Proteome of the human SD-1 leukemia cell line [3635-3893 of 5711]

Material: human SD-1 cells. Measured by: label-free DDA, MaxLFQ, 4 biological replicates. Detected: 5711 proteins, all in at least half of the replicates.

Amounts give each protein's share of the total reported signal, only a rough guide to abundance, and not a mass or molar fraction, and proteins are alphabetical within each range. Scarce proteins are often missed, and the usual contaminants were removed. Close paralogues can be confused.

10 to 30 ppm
{"gene": "AAR2", "description": "Protein AAR2 homolog"}
{"gene": "ACSF3", "description": "Malonate--CoA ligase ACSF3, mitochondrial"}
{"gene": "ACTR10", "description": "Actin-related protein 10"}
{"gene": "ACY1", "description": "Aminoacylase-1"}
{"gene": "ACYP1", "description": "Acylphosphatase-1"}
{"gene": "AIFM2", "description": "Ferroptosis suppressor protein 1"}
{"gene": "AKAP11", "description": "A-kinase anchor protein 11"}
{"gene": "AKAP8L", "description": "A-kinase anchor protein 8-like"}
{"gene": "AKT2", "description": "RAC-beta serine/threonine-protein kinase"}
{"gene": "ALKBH5", "description": "RNA demethylase ALKBH5"}
{"gene": "APOBEC3B", "description": "DNA dC->dU-editing enzyme APOBEC-3B"}
{"gene": "APOBEC3D", "description": "DNA dC->dU-editing enzyme APOBEC-3D"}
{"gene": "ARID3B", "description": "AT-rich interactive domain-containing protein 3B"}
{"gene": "ATG4B", "description": "Cysteine protease ATG4B"}
{"gene": "ATP6AP2", "description": "Renin receptor"}
{"gene": "ATP6V1D", "description": "V-type proton ATPase subunit D"}
{"gene": "BAG3", "description": "BAG family molecular chaperone regulator 3"}
{"gene": "BCKDHB", "description": "2-oxoisovalerate dehydrogenase subunit beta, mitochondrial"}
{"gene": "BCKDK", "description": "Branched-chain alpha-ketoacid dehydrogenase kinase"}
{"gene": "BCL10", "description": "B-cell lymphoma/leukemia 10"}
{"gene": "BCS1L", "description": "Mitochondrial chaperone BCS1"}
{"gene": "BLOC1S2", "description": "Biogenesis of lysosome-related organelles complex 1 subunit 2"}
{"gene": "BLOC1S5", "description": "Biogenesis of lysosome-related organelles complex 1 subunit 5"}
{"gene": "BPNT2", "description": "Golgi-resident adenosine 3',5'-bisphosphate 3'-phosphatase"}
{"gene": "BUB1B", "description": "Mitotic checkpoint serine/threonine-protein kinase BUB1 beta"}
{"gene": "C11orf68", "description": "UPF0696 protein C11orf68"}
{"gene": "C2CD5", "description": "C2 domain-containing protein 5"}
{"gene": "C8orf82", "description": "UPF0598 protein C8orf82"}
{"gene": "CAMK1D", "description": "Calcium/calmodulin-dependent protein kinase type 1D"}
{"gene": "CAPN7", "description": "Calpain-7"}
{"gene": "CARMIL2", "description": "Capping protein, Arp2/3 and myosin-I linker protein 2"}
{"gene": "CASP6", "description": "Caspase-6"}
{"gene": "CCDC134", "description": "Coiled-coil domain-containing protein 134"}
{"gene": "CCM2", "description": "Cerebral cavernous malformations 2 protein"}
{"gene": "CCZ1/CCZ1B", "description": "Vacuolar fusion protein CCZ1 homolog"}
{"gene": "CDK13", "description": "Cyclin-dependent kinase 13"}
{"gene": "CDK2AP1/CDK2AP2", "description": "Cyclin-dependent kinase 2-associated protein 1"}
{"gene": "CDK7", "description": "Cyclin-dependent kinase 7"}
{"gene": "CENPE", "description": "Centromere-associated protein E"}
{"gene": "CEP350", "description": "Centrosome-associated protein 350"}
{"gene": "CEP43", "description": "Centrosomal protein 43"}
{"gene": "CFAP20", "description": "Cilia- and flagella-associated protein 20"}
{"gene": "CHMP2B", "description": "Charged multivesicular body protein 2b"}
{"gene": "CHMP5", "description": "Charged multivesicular body protein 5"}
{"gene": "CHMP6", "description": "Charged multivesicular body protein 6"}
{"gene": "CLK1", "description": "Dual specificity protein kinase CLK1"}
{"gene": "CMC1", "description": "COX assembly mitochondrial protein homolog"}
{"gene": "COA3", "description": "Cytochrome c oxidase assembly factor 3 homolog, mitochondrial"}
{"gene": "COG1", "description": "Conserved oligomeric Golgi complex subunit 1"}
{"gene": "COG4", "description": "Conserved oligomeric Golgi complex subunit 4"}
{"gene": "COMMD3", "description": "COMM domain-containing protein 3"}
{"gene": "COQ8A", "description": "Atypical kinase COQ8A, mitochondrial"}
{"gene": "COX20", "description": "Cytochrome c oxidase assembly protein COX20, mitochondrial"}
{"gene": "COX8A", "description": "Cytochrome c oxidase subunit 8A, mitochondrial"}
{"gene": "CRK", "description": "Adapter molecule crk"}
{"gene": "CRTAP", "description": "Cartilage-associated protein"}
{"gene": "CT45A10", "description": "Cancer/testis antigen family 45 member A10"}
{"gene": "CYB5R1", "description": "NADH-cytochrome b5 reductase 1"}
{"gene": "CYBA", "description": "Cytochrome b-245 light chain"}
{"gene": "CYBC1", "description": "Cytochrome b-245 chaperone 1"}
{"gene": "CYP20A1", "description": "Cytochrome P450 20A1"}
{"gene": "DCTN4", "description": "Dynactin subunit 4"}
{"gene": "DDX55", "description": "ATP-dependent RNA helicase DDX55"}
{"gene": "DDX59", "description": "Probable ATP-dependent RNA helicase DDX59"}
{"gene": "DENND2D", "description": "DENN domain-containing protein 2D"}
{"gene": "DENND3", "description": "DENN domain-containing protein 3"}
{"gene": "DHRS7B", "description": "Dehydrogenase/reductase SDR family member 7B"}
{"gene": "DLGAP4", "description": "Disks large-associated protein 4"}
{"gene": "DMAC1", "description": "Distal membrane-arm assembly complex protein 1"}
{"gene": "DMAP1", "description": "DNA methyltransferase 1-associated protein 1"}
{"gene": "DNAJC19", "description": "Mitochondrial import inner membrane translocase subunit TIM14"}
{"gene": "DNASE2", "description": "Deoxyribonuclease-2-alpha"}
{"gene": "DNTTIP1", "description": "Deoxynucleotidyltransferase terminal-interacting protein 1"}
{"gene": "DSN1", "description": "Kinetochore-associated protein DSN1 homolog"}
{"gene": "DYRK1A", "description": "Dual specificity tyrosine-phosphorylation-regulated kinase 1A"}
{"gene": "ECD", "description": "Protein ecdysoneless homolog"}
{"gene": "EGLN1", "description": "Egl nine homolog 1"}
{"gene": "EHD3", "description": "EH domain-containing protein 3"}
{"gene": "EIF4ENIF1", "description": "Eukaryotic translation initiation factor 4E transporter"}
{"gene": "EMC3", "description": "ER membrane protein complex subunit 3"}
{"gene": "EML2", "description": "Echinoderm microtubule-associated protein-like 2"}
{"gene": "EOMES", "description": "Eomesodermin homolog"}
{"gene": "EP400", "description": "E1A-binding protein p400"}
{"gene": "EPB41L3", "description": "Band 4.1-like protein 3"}
{"gene": "EPM2AIP1", "description": "EPM2A-interacting protein 1"}
{"gene": "ERCC6L", "description": "DNA excision repair protein ERCC-6-like"}
{"gene": "ETNK1", "description": "Ethanolamine kinase 1"}
{"gene": "FDX1", "description": "Adrenodoxin, mitochondrial"}
{"gene": "FIBP", "description": "Acidic fibroblast growth factor intracellular-binding protein"}
{"gene": "FKBPL", "description": "FK506-binding protein-like"}
{"gene": "FRMD4A", "description": "FERM domain-containing protein 4A"}
{"gene": "GATB", "description": "Glutamyl-tRNA(Gln) amidotransferase subunit B, mitochondrial"}
{"gene": "GHDC", "description": "GH3 domain-containing protein"}
{"gene": "GK/GK3", "description": "Glycerol kinase"}
{"gene": "GLTP", "description": "Glycolipid transfer protein"}
{"gene": "GOLGA4", "description": "Golgin subfamily A member 4"}
{"gene": "GOLPH3L", "description": "Golgi phosphoprotein 3-like"}
{"gene": "GPAA1", "description": "GPI-anchor transamidase component GPAA1"}
{"gene": "GPN1", "description": "GPN-loop GTPase 1"}
{"gene": "GRK6", "description": "G protein-coupled receptor kinase 6"}
{"gene": "GSK3A", "description": "Glycogen synthase kinase-3 alpha"}
{"gene": "GTF2H2/GTF2H2C", "description": "General transcription factor IIH subunit 2"}
{"gene": "GTF3A", "description": "Transcription factor IIIA"}
{"gene": "H7C417", "description": "CRAL-TRIO domain-containing protein"}
{"gene": "HARS2", "description": "Histidine--tRNA ligase, mitochondrial"}
{"gene": "HLA-F", "description": "HLA class I histocompatibility antigen, alpha chain F"}
{"gene": "HMCES", "description": "Abasic site processing protein HMCES"}
{"gene": "HMGN2", "description": "Non-histone chromosomal protein HMG-17"}
{"gene": "HSP90AB4P", "description": "Putative heat shock protein HSP 90-beta 4"}
{"gene": "INPP5B", "description": "Type II inositol 1,4,5-trisphosphate 5-phosphatase"}
{"gene": "INSR", "description": "Insulin receptor"}
{"gene": "INTS11", "description": "Integrator complex subunit 11"}
{"gene": "JAGN1", "description": "Protein jagunal homolog 1"}
{"gene": "JAK1", "description": "Tyrosine-protein kinase JAK1"}
{"gene": "JMJD6", "description": "Bifunctional arginine demethylase and lysyl-hydroxylase JMJD6"}
{"gene": "KAT7", "description": "Histone acetyltransferase KAT7"}
{"gene": "KAT8", "description": "Histone acetyltransferase KAT8"}
{"gene": "KDM5C", "description": "Lysine-specific demethylase 5C"}
{"gene": "KGD4", "description": "Alpha-ketoglutarate dehydrogenase component 4"}
{"gene": "KIAA1143", "description": "Uncharacterized protein KIAA1143"}
{"gene": "KIF20B", "description": "Kinesin-like protein KIF20B"}
{"gene": "KIN", "description": "DNA/RNA-binding protein KIN17"}
{"gene": "KIT", "description": "Mast/stem cell growth factor receptor Kit"}
{"gene": "KSR1", "description": "Kinase suppressor of Ras 1"}
{"gene": "KTI12", "description": "Protein KTI12 homolog"}
{"gene": "L2HGDH", "description": "L-2-hydroxyglutarate dehydrogenase, mitochondrial"}
{"gene": "LAMTOR2", "description": "Ragulator complex protein LAMTOR2"}
{"gene": "LNPK", "description": "Endoplasmic reticulum junction formation protein lunapark"}
{"gene": "LRRC8D", "description": "Volume-regulated anion channel subunit LRRC8D"}
{"gene": "LRSAM1", "description": "E3 ubiquitin-protein ligase LRSAM1"}
{"gene": "LSM1", "description": "U6 snRNA-associated Sm-like protein LSm1"}
{"gene": "LZIC", "description": "Protein LZIC"}
{"gene": "MAK16", "description": "Protein MAK16 homolog"}
{"gene": "MAP3K5", "description": "Mitogen-activated protein kinase kinase kinase 5"}
{"gene": "MAPKAPK3", "description": "MAP kinase-activated protein kinase 3"}
{"gene": "MCU", "description": "Calcium uniporter protein, mitochondrial"}
{"gene": "MED14", "description": "Mediator of RNA polymerase II transcription subunit 14"}
{"gene": "MED8", "description": "Mediator of RNA polymerase II transcription subunit 8"}
{"gene": "MELTF", "description": "Melanotransferrin"}
{"gene": "METTL2B/METTL2A", "description": "tRNA N(3)-cytidine methyltransferase METTL2B"}
{"gene": "MGME1", "description": "Mitochondrial genome maintenance exonuclease 1"}
{"gene": "MIER1", "description": "Mesoderm induction early response protein 1"}
{"gene": "MITD1", "description": "MIT domain-containing protein 1"}
{"gene": "MPDU1", "description": "Mannose-P-dolichol utilization defect 1 protein"}
{"gene": "MRPL21", "description": "Large ribosomal subunit protein bL21m"}
{"gene": "MRPS11", "description": "Small ribosomal subunit protein uS11m"}
{"gene": "MRPS14", "description": "Small ribosomal subunit protein uS14m"}
{"gene": "MSH3", "description": "DNA mismatch repair protein Msh3"}
{"gene": "MT-CYB", "description": "Cytochrome b"}
{"gene": "MT-ND4", "description": "NADH-ubiquinone oxidoreductase chain 4"}
{"gene": "MTG1", "description": "Mitochondrial ribosome-associated GTPase 1"}
{"gene": "MTHFS", "description": "5-formyltetrahydrofolate cyclo-ligase"}
{"gene": "MYEF2", "description": "Myelin expression factor 2"}
{"gene": "NADSYN1", "description": "Glutamine-dependent NAD(+) synthetase"}
{"gene": "NCAPG2", "description": "Condensin-2 complex subunit G2"}
{"gene": "NDUFB1", "description": "NADH dehydrogenase [ubiquinone] 1 beta subcomplex subunit 1"}
{"gene": "NOP10", "description": "H/ACA ribonucleoprotein complex subunit 3"}
{"gene": "NOTCH1", "description": "Neurogenic locus notch homolog protein 1"}
{"gene": "NUDT16", "description": "U8 snoRNA-decapping enzyme"}
{"gene": "NUDT16L1", "description": "Tudor-interacting repair regulator protein"}
{"gene": "NUF2", "description": "Kinetochore protein Nuf2"}
{"gene": "OAS1", "description": "2'-5'-oligoadenylate synthase 1"}
{"gene": "OPA3", "description": "Optic atrophy 3 protein"}
{"gene": "ORMDL1", "description": "ORM1-like protein 1"}
{"gene": "OSBPL3", "description": "Oxysterol-binding protein-related protein 3"}
{"gene": "PARP14", "description": "Protein mono-ADP-ribosyltransferase PARP14"}
{"gene": "PCCA", "description": "Propionyl-CoA carboxylase alpha chain, mitochondrial"}
{"gene": "PDPK1/PDPK2P", "description": "3-phosphoinositide-dependent protein kinase 1"}
{"gene": "PEG10", "description": "Retrotransposon-derived protein PEG10"}
{"gene": "PEX3", "description": "Peroxisomal biogenesis factor 3"}
{"gene": "PGGT1B", "description": "Geranylgeranyl transferase type-1 subunit beta"}
{"gene": "PHAX", "description": "Phosphorylated adapter RNA export protein"}
{"gene": "PHF14", "description": "PHD finger protein 14"}
{"gene": "PLOD2", "description": "Procollagen-lysine,2-oxoglutarate 5-dioxygenase 2"}
{"gene": "POGLUT1", "description": "Protein O-glucosyltransferase 1"}
{"gene": "POLR3B", "description": "DNA-directed RNA polymerase III subunit RPC2"}
{"gene": "POLR3D", "description": "DNA-directed RNA polymerase III subunit RPC4"}
{"gene": "POLR3E", "description": "DNA-directed RNA polymerase III subunit RPC5"}
{"gene": "PPP1R21", "description": "Protein phosphatase 1 regulatory subunit 21"}
{"gene": "PPP4R1", "description": "Serine/threonine-protein phosphatase 4 regulatory subunit 1"}
{"gene": "PPP4R3B", "description": "Serine/threonine-protein phosphatase 4 regulatory subunit 3B"}
{"gene": "PSEN1", "description": "Presenilin-1"}
{"gene": "RAB11B", "description": "Ras-related protein Rab-11B"}
{"gene": "RAB34", "description": "Ras-related protein Rab-34"}
{"gene": "RAB5A", "description": "Ras-related protein Rab-5A"}
{"gene": "RABL3", "description": "Rab-like protein 3"}
{"gene": "RANBP9", "description": "Ran-binding protein 9"}
{"gene": "RASA3", "description": "Ras GTPase-activating protein 3"}
{"gene": "RBM33", "description": "RNA-binding protein 33"}
{"gene": "RBM38/RBM24", "description": "RNA-binding protein 38"}
{"gene": "RBM7", "description": "RNA-binding protein 7"}
{"gene": "RBMS1", "description": "RNA-binding motif, single-stranded-interacting protein 1"}
{"gene": "RELB", "description": "Transcription factor RelB"}
{"gene": "REPIN1", "description": "DNA-binding protein REPIN1"}
{"gene": "RFX5", "description": "DNA-binding protein RFX5"}
{"gene": "RNASEH2C", "description": "Ribonuclease H2 subunit C"}
{"gene": "RNF2", "description": "E3 ubiquitin-protein ligase RING2"}
{"gene": "RPAP1", "description": "RNA polymerase II-associated protein 1"}
{"gene": "RPS6KB1", "description": "Ribosomal protein S6 kinase beta-1"}
{"gene": "RWDD1", "description": "RWD domain-containing protein 1"}
{"gene": "SAP130", "description": "Histone deacetylase complex subunit SAP130"}
{"gene": "SCAF1", "description": "Splicing factor, arginine/serine-rich 19"}
{"gene": "SDHC", "description": "Succinate dehydrogenase cytochrome b560 subunit, mitochondrial"}
{"gene": "SELL", "description": "L-selectin"}
{"gene": "SEPHS2", "description": "Selenide, water dikinase 2"}
{"gene": "SETD2", "description": "Histone-lysine N-methyltransferase SETD2"}
{"gene": "SHPK", "description": "Sedoheptulokinase"}
{"gene": "SLC4A7", "description": "Sodium bicarbonate cotransporter 3"}
{"gene": "SMAD3", "description": "Mothers against decapentaplegic homolog 3"}
{"gene": "SMAP1", "description": "Stromal membrane-associated protein 1"}
{"gene": "SMARCAD1", "description": "SWI/SNF-related matrix-associated actin-dependent regulator of chromatin subfamily A containing DEAD/H box 1"}
{"gene": "SMIM11", "description": "Small integral membrane protein 11"}
{"gene": "SMIM12", "description": "Small integral membrane protein 12"}
{"gene": "SNUPN", "description": "Snurportin-1"}
{"gene": "SP110", "description": "Sp110 nuclear body protein"}
{"gene": "SPC25", "description": "Kinetochore protein Spc25"}
{"gene": "SPG21", "description": "Maspardin"}
{"gene": "SPTY2D1", "description": "Protein SPT2 homolog"}
{"gene": "SRFBP1", "description": "Serum response factor-binding protein 1"}
{"gene": "STK17B", "description": "Serine/threonine-protein kinase 17B"}
{"gene": "SVIP", "description": "Small VCP/p97-interacting protein"}
{"gene": "SYF2", "description": "Pre-mRNA-splicing factor SYF2"}
{"gene": "SYNJ2BP", "description": "Synaptojanin-2-binding protein"}
{"gene": "TAB1", "description": "TGF-beta-activated kinase 1 and MAP3K7-binding protein 1"}
{"gene": "TAF4", "description": "Transcription initiation factor TFIID subunit 4"}
{"gene": "TBC1D13", "description": "TBC1 domain family member 13"}
{"gene": "TBC1D22A", "description": "TBC1 domain family member 22A"}
{"gene": "TBC1D23", "description": "TBC1 domain family member 23"}
{"gene": "TBC1D2B", "description": "TBC1 domain family member 2B"}
{"gene": "TBCC", "description": "Tubulin-specific chaperone C"}
{"gene": "TCIRG1", "description": "V-type proton ATPase 116 kDa subunit a 3"}
{"gene": "TCL1A", "description": "T-cell leukemia/lymphoma protein 1A"}
{"gene": "TDRD7", "description": "Tudor domain-containing protein 7"}
{"gene": "TFB1M", "description": "Dimethyladenosine transferase 1, mitochondrial"}
{"gene": "TMEM126A", "description": "Transmembrane protein 126A"}
{"gene": "TMEM263", "description": "Transmembrane protein 263"}
{"gene": "TMEM70", "description": "Transmembrane protein 70, mitochondrial"}
{"gene": "TOLLIP", "description": "Toll-interacting protein"}
{"gene": "TP53I3", "description": "Quinone oxidoreductase PIG3"}
{"gene": "TRAPPC11", "description": "Trafficking protein particle complex subunit 11"}
{"gene": "TREX1", "description": "Three-prime repair exonuclease 1"}
{"gene": "TRUB1", "description": "Pseudouridylate synthase TRUB1"}
{"gene": "TYMP", "description": "Thymidine phosphorylase"}
{"gene": "UAP1L1", "description": "UDP-N-acetylhexosamine pyrophosphorylase-like protein 1"}
{"gene": "UBE2D1/UBE2D4", "description": "Ubiquitin-conjugating enzyme E2 D1"}
{"gene": "UBE2R2", "description": "Ubiquitin-conjugating enzyme E2 R2"}
{"gene": "UNC119B", "description": "Protein unc-119 homolog B"}
{"gene": "USP11", "description": "Ubiquitin carboxyl-terminal hydrolase 11"}
{"gene": "USP16", "description": "Ubiquitin carboxyl-terminal hydrolase 16"}
{"gene": "VAV2", "description": "Guanine nucleotide exchange factor VAV2"}
{"gene": "VMA21", "description": "Vacuolar ATPase assembly integral membrane protein VMA21"}
{"gene": "WDR4", "description": "tRNA (guanine-N(7)-)-methyltransferase non-catalytic subunit WDR4"}
{"gene": "WDR76", "description": "WD repeat-containing protein 76"}
{"gene": "YEATS4", "description": "YEATS domain-containing protein 4"}
{"gene": "ZBTB11", "description": "Zinc finger and BTB domain-containing protein 11"}
{"gene": "ZC3H7B", "description": "Zinc finger CCCH domain-containing protein 7B"}
{"gene": "ZCCHC3", "description": "Zinc finger CCHC domain-containing protein 3"}
{"gene": "ZNHIT6", "description": "Box C/D snoRNA protein 1"}
{"gene": "ZWINT", "description": "Outer kinetochore KNL1 complex subunit ZWINT"}